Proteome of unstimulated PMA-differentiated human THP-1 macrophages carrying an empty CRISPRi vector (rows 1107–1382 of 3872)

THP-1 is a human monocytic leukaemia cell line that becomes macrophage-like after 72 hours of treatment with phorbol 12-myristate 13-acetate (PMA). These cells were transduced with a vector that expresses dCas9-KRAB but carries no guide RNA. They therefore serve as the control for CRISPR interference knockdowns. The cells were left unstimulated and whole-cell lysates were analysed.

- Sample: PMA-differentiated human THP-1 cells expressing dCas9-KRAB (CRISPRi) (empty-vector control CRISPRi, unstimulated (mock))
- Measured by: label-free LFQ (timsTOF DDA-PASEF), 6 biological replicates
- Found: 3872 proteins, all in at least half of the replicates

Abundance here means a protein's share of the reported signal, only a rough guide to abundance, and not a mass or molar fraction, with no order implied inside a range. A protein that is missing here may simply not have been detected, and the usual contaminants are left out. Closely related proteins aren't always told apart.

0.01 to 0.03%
- AARS1
- ABCD1
- ABCE1
- ABI1
- ACAD9
- ACP1
- ACTL6A
- ADAM10
- ADRM1
- AHCTF1
- AHCYL1
- AIMP1
- AK3
- AKR1A1
- ALDH18A1
- ANP32B
- ANXA6
- APOE
- ARF4
- ARL6IP5
- ARL8A
- ARSA
- ATP6V1H
- B3GAT3
- BET1
- BID
- CCDC134
- CD109
- CD47
- CD63
- CDK5RAP3
- CERS2
- CHID1
- CHORDC1
- CHST9
- CHTOP
- CISD2
- CMC1
- CNP
- CORO7
- COX6C
- CPSF2
- CPSF7
- CPT1A
- CSE1L
- CSK
- CSNK2B
- CSTF1
- CSTF2
- DAP3
- DARS2
- DCTN2
- DDX1
- DDX18
- DDX46
- DDX6
- DEK
- DNAJA3
- DNM1L
- DNM2
- DPM1
- DPP3
- DUSP23
- EDF1
- EEA1
- EIF2A
- EIF2S2
- EIF3A
- EIF3D
- EIF3E
- EIF3H
- EIF3J
- EIF3K
- EIF3M
- EIF4A2
- EIF4G2
- EIF5
- ELOVL1
- ENG
- ENSA
- EPHX1
- EPN1
- ESD
- EVL
- EXOSC6
- FAR1
- FARSA
- FKBP3
- FKBP4
- FMNL1
- FMNL2
- FN1
- FXR1
- GAR1
- GART
- GCC2
- GCN1
- GGT1/GGT3P/GGT2P
- GLB1
- GLG1
- GLRX5
- GLYR1
- GOLT1B
- GRSF1
- GTPBP4
- H2AC6/H2AC25/H2AC4
- H6PD
- HARS1
- HCFC1
- HEXA
- HINT2
- HK2
- HMGCL
- HMGCR
- HPRT1
- HSDL2
- IDH3B
- IDH3G
- IDI1
- IFI30
- IGF2R
- IMPA1
- ITGAL
- KPNA2
- KRR1
- LAMTOR4
- LAPTM5
- LETM1
- LIPA
- LRCH1
- LRRFIP1
- LSM12
- LSM8
- M6PR
- MACF1
- MAGOH
- MAT2A
- MBOAT7
- MCM3
- MCM4
- MCM7
- METAP1
- MGST1
- MRPL38
- MRPL43
- MRPL45
- MRPL49
- MRPL50
- MRTO4
- MT-ATP8
- MTREX
- MTSS1
- MYO1F
- MYOF
- NADK2
- NAP1L4
- NDUFA11
- NDUFB4
- NDUFS5
- NDUFV2
- NIPSNAP2
- NIT2
- NLN
- NPEPPS
- NSDHL
- NUCKS1
- NUP160
- NUP210
- NUP58
- NXF1
- OSBPL8
- OSTF1
- OXCT1
- PDLIM7
- PDS5A
- PEA15
- PICALM
- PIP4K2A
- PLPBP
- PLXNB2
- PMPCA
- PNN
- PNPO
- POLDIP3
- PPIE
- PPIH
- PPP1CB
- PPP1R14B
- PPP3CA
- PREB
- PREP
- PRPF4
- PSMD12
- PSMD8
- PSME3
- PTDSS1
- PTPN1
- PTPN6
- QARS1
- QKI
- RAB8A
- RAD50
- RANBP2
- RBBP7
- RBM4
- RBMS1/RBMS3
- ROMO1
- RPF2
- RPS6KA1
- RSU1
- RTRAF
- RUFY1
- SAMM50
- SAR1A
- SDHB
- SEC13
- SEC23B
- SF1
- SF3A1
- SF3A2
- SH3BP1/BARGIN
- SH3GLB1
- SLC25A22
- SLC2A1
- SLC4A7
- SLTM
- SMAP2
- SMARCA5
- SMARCC2
- SMU1
- SNAP23
- SNRNP40
- SNTB1
- SNX6
- SNX9
- SPCS3
- SPN
- SPTAN1
- SPTLC1
- SQLE
- SQSTM1
- SRM
- SRSF9
- STRAP
- STT3B
- STX7
- STXBP2
- SUGT1
- SUN2
- SURF4
- TACC2
- TBCC
- TIMM23/TIMM23B
- TIMM44
- TIMM8A
- TM9SF4
- TMOD3
- TNPO1
- TOMM70
- TOP2B
- TOR1B
- TTYH3
- TUBB2B/TUBB2A
- TXN2
- TXNDC5
- UBAP2L
- UBXN1
- UCHL5
- UFL1
- USP14
- VAMP3
- VAMP8
- VBP1
- YARS1
- ZC3HAV1
- ZZEF1